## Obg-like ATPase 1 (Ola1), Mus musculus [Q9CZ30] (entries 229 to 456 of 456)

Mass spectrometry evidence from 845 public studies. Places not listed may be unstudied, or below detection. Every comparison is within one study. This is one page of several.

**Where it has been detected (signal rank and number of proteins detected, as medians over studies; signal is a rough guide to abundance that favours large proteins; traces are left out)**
- naive CD8+ T cells  no. 990 of 4700 (2 studies, 900 to 1100)
- tear fluid  no. 520 of 1300 (2 studies, 260 to 780)
- colonic mucus  no. 560 of 1500 (1 study)
- mini-oocytes  no. 1100 of 6000 (1 study)
- spinal cord macrophages  no. 1300 of 8400 (1 study)
- C2C12 myotubes  no. 900 of 3700 (4 studies, 570 to 1500)
- blood myeloid cells  no. 1200 of 6000 (1 study)
- RAW264.7 cells (Mus musculus with Streptococcus suis)  no. 800 of 2800 (1 study)
- colon epithelial cells  no. 1000 of 4700 (5 studies, 360 to 1600)
- aorta  no. 920 of 3600 (5 studies, 350 to 1100)
- cornea  no. 490 of 1000 (2 studies, 420 to 560)
- LSK hematopoietic stem and progenitor cells  no. 600 of 1500 (1 study)
- brown adipose tissue  no. 950 of 3800 (12 studies, middle half 830 to 1000)
- calvarial osteoblasts  no. 1100 of 4800 (1 study)
- retina  no. 860 of 3100 (13 studies, middle half 740 to 1000)
- cortical projection neurons  no. 590 of 1400 (1 study)
- lung tumor-derived cells  no. 670 of 1800 (1 study)
- marginal zone B cells  no. 1100 of 4900 (1 study)
- lung neutrophils  no. 1000 of 4000 (2 studies, 960 to 1000)
- splenic marginal zone B cells  no. 1100 of 4900 (1 study)
- gonadal white adipocytes  no. 1400 of 7600 (1 study)
- RIL-175 cells  no. 690 of 1900 (1 study)
- bone marrow-derived macrophages  no. 950 of 3600 (13 studies, middle half 630 to 1100)
- Y1 cells  no. 940 of 3400 (1 study)
- peritoneal macrophages  no. 1300 of 6800 (1 study)
- TtT/GF cells  no. 720 of 2000 (1 study)
- nucleus pulposus  no. 1100 of 4300 (1 study)
- cardiomyocytes  no. 700 of 1800 (3 studies, 580 to 740)
- granulosa cells  no. 930 of 3200 (1 study)
- kidney  no. 1200 of 5200 (24 studies, middle half 910 to 1400)
- gastric epithelial cells  no. 1100 of 4400 (1 study)
- dentate gyrus  no. 1000 of 3800 (2 studies, 980 to 1100)
- cardiac endothelial cells  no. 770 of 2100 (1 study)
- microglia  no. 1200 of 5600 (10 studies, middle half 1000 to 1500)
- lung  no. 1200 of 5400 (20 studies, middle half 870 to 1400)
- calvaria  no. 1100 of 4600 (1 study)
- 8-cell embryo  no. 750 of 1900 (4 studies, 520 to 880)
- peritoneal exudate cells  no. 1200 of 4700 (1 study)
- lymph node fibroblastic reticular cells  no. 900 of 2800 (1 study)
- Purkinje cells  no. 890 of 2600 (1 study)
- small intestine epithelium  no. 1100 of 4200 (2 studies, 980 to 1300)
- osteoclasts  no. 1000 of 3400 (1 study)
- tail tendon  no. 840 of 2300 (1 study)
- skin  no. 900 of 2600 (4 studies, 810 to 1100)
- γδT17 cells  no. 1400 of 6100 (1 study)
- oocytes and preimplantation embryos  no. 910 of 2600 (1 study)
- oocytes  no. 1100 of 3600 (5 studies, 540 to 1200)
- full-grown oocytes  no. 1000 of 3200 (2 studies)
- cortical thymic epithelial cells  no. 970 of 2900 (1 study)
- ventral mesencephalon  no. 690 of 1500 (1 study)
- Renca cells  no. 550 of 920 (1 study)
- KP-1 cells  no. 1100 of 3600 (1 study)
- colon epithelium (Mus musculus with Citrobacter rodentium)  no. 1500 of 6300 (1 study)
- pre-B cells  no. 1000 of 3000 (2 studies, 670 to 1400)
- kidney glomerulus  no. 1700 of 8800 (1 study)
- medial forebrain bundle  no. 720 of 1500 (1 study)
- morula  no. 920 of 2400 (4 studies, 500 to 1200)
- blood basophils  no. 1100 of 3700 (1 study)
- blood plasma  no. 710 of 1400 (3 studies, 650 to 940)
- spleen T cells  no. 1100 of 3300 (1 study)
- intestinal epithelial cells  no. 1600 of 7300 (1 study)
- aortic root  no. 930 of 2400 (1 study)
- caudate putamen  no. 720 of 1500 (1 study)
- ileum (Mus musculus with Schistosoma mansoni)  no. 620 of 1100 (1 study)
- astrocytes  no. 1600 of 6800 (2 studies, 1200 to 2000)
- renal proximal tubule cells  no. 870 of 2000 (1 study)
- synovial fluid  no. 860 of 2000 (1 study)
- aortic arch  no. 860 of 1900 (2 studies, 630 to 1100)
- 4-cell embryo  no. 880 of 2000 (3 studies, 570 to 1300)
- cochlea  no. 700 of 1300 (1 study)
- primary hepatocytes  no. 1400 of 4900 (2 studies, 920 to 1900)
- cecal submucosal edema  no. 900 of 2100 (1 study)
- MIN6 cells  no. 1500 of 5600 (2 studies, 940 to 2000)
- prostate  no. 1100 of 3100 (2 studies)
- intestinal crypts  no. 1200 of 3800 (2 studies, 470 to 2000)
- glomerulus  no. 1300 of 4200 (5 studies, 880 to 2100)
- kidney tubules  no. 1600 of 6100 (2 studies, 1400 to 1800)
- circle of Willis  no. 1300 of 4000 (1 study)
- splenic red pulp macrophages  no. 1700 of 6400 (1 study)
- colon absorptive progenitor cells  no. 840 of 1600 (1 study)
- colon enterocytes  no. 810 of 1500 (1 study)
- ear dermis  no. 930 of 2000 (1 study)
- colon crypt stem cells  no. 850 of 1600 (1 study)
- cortical GFP-negative cells  no. 1300 of 3900 (2 studies, 1300 to 1400)
- muscle-tendon junction  no. 1300 of 3400 (1 study)
- kidney (Mus musculus with Mouse kidney parvovirus)  no. 990 of 2100 (1 study)
- lacrimal gland  no. 840 of 1500 (1 study)
- monocytic MDSCs  no. 960 of 1900 (1 study)
- bone marrow-derived dendritic cells (Mus musculus with Murine coronavirus)  no. 1100 of 2600 (1 study)
- skeletal muscle fibers  no. 980 of 1800 (1 study)
- tendon  no. 1400 of 3600 (1 study)
- bone marrow-derived macrophages (Mus musculus with Mycobacterium avium)  no. 1100 of 2100 (1 study)
- 2-cell embryo  no. 1000 of 1800 (2 studies, 940 to 1100)
- ileum  no. 930 of 1600 (3 studies, 640 to 950)
- metaphase II oocytes  no. 960 of 1600 (1 study)
- superior mesenteric artery  no. 1200 of 2400 (1 study)
- MH22a cells  no. 1900 of 6300 (1 study)
- back skin dermis  no. 1100 of 1900 (1 study)
- splenic CD4+ T cells  no. 1000 of 1700 (1 study)
- alveolar type 2 cells  no. 1500 of 3700 (1 study)
- bone marrow-derived dendritic cells  no. 1300 of 2900 (2 studies, 1300 to 1400)
- brain endothelial cells  no. 1500 of 3700 (6 studies, 500 to 1900)
- 1-cell embryo  no. 1100 of 2000 (2 studies, 950 to 1300)
- liver-recruited macrophages  no. 1800 of 4600 (1 study)
- activated CD4+ T cells  no. 1900 of 4600 (2 studies, 1600 to 2200)
- glomerular endothelial cells  no. 1800 of 4000 (1 study)
- mesangial cells  no. 1700 of 3500 (1 study)
- sperm  no. 2000 of 4600 (2 studies, 1500 to 2400)
- cerebrospinal fluid  no. 1500 of 2800 (1 study)
- liver endothelial cells  no. 2000 of 4100 (1 study)
- pulmonary artery smooth muscle cells  no. 1500 of 2200 (1 study)

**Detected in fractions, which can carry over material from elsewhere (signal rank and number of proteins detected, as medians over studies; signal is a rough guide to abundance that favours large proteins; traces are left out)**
- blood plasma, extracellular vesicles  no. 79 of 1500 (1 study)
- gastrocnemius muscle, soluble fraction  no. 140 of 4300 (1 study)
- hippocampus, cytosol  no. 220 of 7800 (1 study)
- lung, extracellular vesicles  no. 160 of 3600 (1 study)
- cerebral cortex, cytosol  no. 280 of 8200 (1 study)
- MH-S cells, extracellular vesicles  no. 280 of 4300 (1 study)
- mesothelial cells, cytosol  no. 300 of 4200 (1 study)
- bone marrow, cytoplasm  no. 410 of 7300 (1 study)
- embryonic fibroblasts, cytoplasm  no. 250 of 2000 (1 study)
- pancreatic cancer cells, culture medium  no. 300 of 2800 (1 study)
- cortical neuron neurites, neurites  no. 380 of 4500 (1 study)
- brain, synaptic vesicles  no. 330 of 3100 (1 study)
- hepatic stellate cells, cytosol  no. 330 of 3100 (1 study)
- skeletal muscle, cytosol  no. 230 of 1500 (1 study)
- C2C12 cells, cytoplasm  no. 500 of 6900 (1 study)
- 9091 pancreatic cancer cells, culture medium  no. 360 of 2700 (1 study)
- small intestinal epithelial cells, cytosol  no. 520 of 4900 (1 study)
- liver, post-nuclear supernatant  no. 460 of 3800 (1 study)
- striatum, synaptosomes  no. 700 of 7800 (1 study)
- cerebral cortex, synaptoneurosomes  no. 760 of 8600 (1 study)
- MC38 cells, culture medium  no. 350 of 1800 (1 study)
- brain, synaptoneurosomes  no. 550 of 4300 (1 study)
- cortical neuron soma, soma  no. 640 of 5800 (1 study)
- cerebral cortex, synaptosomes  no. 680 of 6400 (2 studies, 660 to 700)
- gonadal white adipocytes, culture medium  no. 750 of 6900 (1 study)
- embryonic stem cells, cytosol  no. 530 of 3300 (1 study)
- hippocampus, soluble fraction  no. 360 of 1500 (1 study)
- SCLC cells, extracellular vesicles  no. 470 of 2300 (1 study)
- embryonic stem cells, chromatin  no. 770 of 6100 (2 studies, 580 to 950)
- iKras PDAC cells, OOPS organic phase  no. 520 of 2800 (1 study)
- brain microvessels, microvascular fragments  no. 950 of 9100 (1 study)
- skeletal muscle, soluble fraction  no. 560 of 3100 (1 study)
- brain, extracellular vesicles  no. 390 of 1500 (2 studies, 160 to 630)
- hippocampus, synaptosomes  no. 740 of 5000 (3 studies, 580 to 940)
- dermal microvascular endothelial cells, extracellular vesicles  no. 600 of 3300 (1 study)
- spinal cord, insoluble fraction  no. 650 of 3800 (1 study)
- brain endothelial cells, culture medium  no. 470 of 2000 (1 study)
- cancer-associated fibroblasts, culture medium  no. 620 of 3400 (1 study)
- heart, decellularized extracellular matrix  no. 550 of 2600 (1 study)
- cortical cultures, culture medium (Mus musculus with Human alphaherpesvirus 1)  no. 540 of 2600 (1 study)
- primary myoblasts, cytoplasm  no. 680 of 3800 (1 study)
- iKras PDAC cells, RNA-bound proteins (OOPS interface)  no. 600 of 2600 (1 study)
- astrocytes, culture medium  no. 690 of 3400 (1 study)
- stem cells, chromatin  no. 790 of 4300 (1 study)
- bone marrow neutrophils, neutrophil extracellular traps (Mus musculus with SFTS virus)  no. 800 of 4200 (1 study)
- bone marrow neutrophils, neutrophil extracellular traps  no. 850 of 4600 (1 study)
- liver, cytoplasm  no. 1000 of 6600 (1 study)
- T-cell blasts, exosomes  no. 730 of 3500 (1 study)
- embryonic stem cells, nucleus  no. 920 of 5400 (2 studies, 540 to 1300)
- hippocampus, P2 membrane fraction  no. 700 of 2900 (1 study)
- heart left ventricle, soluble fraction  no. 820 of 3800 (1 study)
- 8661 pancreatic cancer cells, culture medium  no. 690 of 2600 (1 study)
- frontal cortex, synaptosomes  no. 770 of 3000 (1 study)
- synaptosomes  no. 830 of 3000 (1 study)
- brown adipose tissue, mitochondria  no. 1000 of 4300 (1 study)
- pancreas, soluble fraction  no. 1000 of 4000 (1 study)
- T-cell blasts, T-cell immunological synaptosomes  no. 910 of 3300 (1 study)
- lung, nuclear extract  no. 1400 of 7400 (1 study)
- heart, membranes  no. 1200 of 4900 (1 study)
- epiblast stem cells, chromatin  no. 1100 of 4000 (1 study)
- liver, nuclear extract  no. 1400 of 6500 (1 study)
- bone marrow, membranes  no. 1700 of 8500 (1 study)
- kidney, nuclear extract  no. 1600 of 7200 (1 study)
- inferior colliculus, synaptosome-enriched P2 fraction  no. 1300 of 4700 (1 study)
- C2C12 cells, nucleus  no. 1500 of 5800 (1 study)
- pluripotent stem cells, chromatin  no. 1500 of 5600 (1 study)
- mesothelial cells, membranes  no. 1600 of 6000 (1 study)

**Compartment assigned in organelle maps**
- cytoplasm  liver

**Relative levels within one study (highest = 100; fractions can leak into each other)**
- brain 100, liver 93, kidney 42
- thymus 100, spleen 54, lung 37, kidney 12
- BV-2 cells 100, cultured microglia 55, microglia 37
- skeletal muscle 100, brain 71, bone marrow 56, large intestine 46, down to kidney 27
- sciatic nerve 100, dorsal root ganglion 60, dorsal spinal cord 51, paw skin 40
- fractions of neural stem cells: cytosol 100, whole 46, nucleus 11
- fractions of 4T1 cells: large extracellular vesicles 100, small extracellular vesicles 74, blebbisomes 67, 2800 g pellet 55, down to motile vesicles 37

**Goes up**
- LPS + IL-4 stimulation vs naive, in primary B cells from mouse lymph nodes, activated in culture: 2x (n=3)
- activated vs naive, in primary B cells from mouse lymph nodes: 2.4x (n=3)
- LPS and IL-4 (24 h) vs naive, in CD19+ B cells sorted from lymph nodes of adult C57BL/6 mice: 1.6x (n=3)
- anti-IgM (40 h) vs naive, in B cells purified from lymph nodes of adult C57BL/6 mice: 1.6x (n=3)
- anti-IgM + anti-CD40 (40 h) vs naive, in B cells purified from lymph nodes of adult C57BL/6 mice: 1.8x (n=3)
- anti-IgM + anti-CD40 + IL-4 (40 h) vs naive, in B cells purified from lymph nodes of adult C57BL/6 mice: 1.8x (n=3)
- anti-IgM + IL-4 (40 h) vs naive, in B cells purified from lymph nodes of adult C57BL/6 mice: 1.7x (n=3)
- blastocyst vs full-grown oocyte, in blastocysts from C57BL/6J female x PWK/PhJ male mice, cultured in vitro from 8-cell embryos vs full-grown oocytes of C57BL/6J female mice: 1.8x (n=2)
- leukemia with homozygous mutant IL7R vs control pro/pre-B cells, in sorted CD45-intermediate B220-intermediate IgM-negative pro- and pre-B cell precursors from bone marrow of mice: 1.6x (n=3)
- day 3 vs day 0 of reprogramming, wild-type, in mouse embryonic fibroblasts and early iPSC colonies during reprogramming with Yamanaka factors: 1.7x (n=3)
- day 3 vs day 0 of reprogramming, CYLD-deficient, in mouse embryonic fibroblasts and early iPSC colonies during reprogramming with Yamanaka factors: 2.5x (n=3)
- Neisseria OMVs (50 µg/mL, 24 h) vs PBS, in mouse macrophages in culture: 1.6x (n=3)

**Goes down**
- trametinib plus nintedanib (7 days) vs untreated, in secreted proteins in concentrated culture supernatant of mouse 9091 pancreatic cancer cells: 1.6x (n=3)
- Compound 27 Elovl1 inhibitor (7 days) vs vehicle, in membrane fraction of bone marrow cells from INR leukemic mice co-cultured with bone marrow endothelial cells: 3.1x (n=3)
- wild-type C. rodentium-attached cells (6 dpi) vs uninfected, in EpCAM+ colonic epithelial cells sorted from distal colon of C57BL/6 mice: 1.4x (n=3)
- CRM12 C. rodentium-attached cells (6 dpi) vs uninfected, in EpCAM+ colonic epithelial cells sorted from distal colon of C57BL/6 mice: 1.6x (n=3)
- CYLD-deficient vs wild-type, day 3 of reprogramming, in mouse embryonic fibroblasts and early iPSC colonies during reprogramming with Yamanaka factors: 1.5x (n=3)
- CYLD-deficient vs wild-type, day 4 of reprogramming, in mouse embryonic fibroblasts and early iPSC colonies during reprogramming with Yamanaka factors: 1.7x (n=3)
- 4 weeks high-fat diet then 4 weeks chow vs 8 weeks regular chow, in epididymal visceral white adipose tissue of mice: 1.6x (n=5)
- COX10 knockout vs wild type, in gastrocnemius muscle of adult male mice: 1.7x (n=3)
- wild-type Citrobacter rodentium infection vs uninfected, in intestinal epithelial cells isolated from the colon of mice: 1.4x (n=2)
- Apc/Smad4 intestinal cancer cachexia vs wild-type littermates, females, in liver of C57BL/6N-background mice: 1.3x (n=2)
- Apc/Smad4 intestinal cancer cachexia vs wild-type littermates, males, in liver of C57BL/6N-background mice: 1.3x (n=2)
- ERK inhibitor (24 h) vs DMSO, in primary myoblasts isolated from mouse gastrocnemius muscle and expanded in culture: 2.4x (n=3)
- DMXAA (4 h) vs DMSO, in serum-free conditioned medium of mouse RAW264.7 macrophage cells: 1.8x (n=3)

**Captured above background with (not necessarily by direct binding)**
- APEX2-CCNF biotinylation with biotin-phenol vs without biotin-phenol, in streptavidin pull-downs from mouse N2a cells stably expressing myc-APEX2-CCNF: 5.6x (n=3)

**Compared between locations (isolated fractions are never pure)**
- MoVes vs small EVs, in extracellular vesicles from mouse 4T1 breast cancer cells: 1.7x lower (n=3)
- MoVes vs large EVs, in extracellular vesicles from mouse 4T1 breast cancer cells: 3.1x lower (n=3)
- brain capillary fraction vs whole brain lysate, in Mus musculus: 4.7x lower (n=4)
- isolated brain endothelial cells vs full brain tissue, in Mus musculus: 2.6x lower (n=4)
- GFP-positive interneurons vs GFP-negative cells, both from sham mice, in Mus musculus: 1.6x lower (n=6)
- nuclear extract vs cytosolic fraction, in fractions of E14 mouse embryonic stem cells: 2.8x lower (n=2)
- kidney vs brain, in Mus musculus: 2.4x lower (n=2)
- kidney vs brain, in Mus musculus: 1.7x lower (n=2)
- kidney vs liver, ZT10, in Mus musculus nuclear extract: 1.7x lower (n=3)
- left atrium vs left ventricle, in heart tissue of mice: 1.6x lower (n=3)
- lung vs kidney, in Mus musculus: 2.7x higher (n=3)
- lung vs liver, ZT10, in Mus musculus nuclear extract: 1.8x lower (n=3)
- nucleus vs whole cell input, in mouse neural stem cells: 4.3x lower (n=4)
- nucleus vs cytosol, in mouse neural stem cells: 9.6x lower (n=4)
- podocytes vs endothelial cells, in Mus musculus: 1.6x higher (n=5)
- thymus vs spleen, in Mus musculus: 1.6x higher (n=3)